**Vibrio parahaemolyticus ribosome recycling factor (frr)**

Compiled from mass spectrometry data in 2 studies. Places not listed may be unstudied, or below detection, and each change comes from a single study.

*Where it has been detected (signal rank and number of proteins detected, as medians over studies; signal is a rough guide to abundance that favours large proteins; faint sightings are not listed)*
* cultured cells	no. 170 of 2200 (1 study)
* biofilm	no. 180 of 1600 (1 study)

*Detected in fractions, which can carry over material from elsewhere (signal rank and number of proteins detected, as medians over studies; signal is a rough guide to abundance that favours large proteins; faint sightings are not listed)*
* cultured cells, culture medium	no. 96 of 1200 (1 study)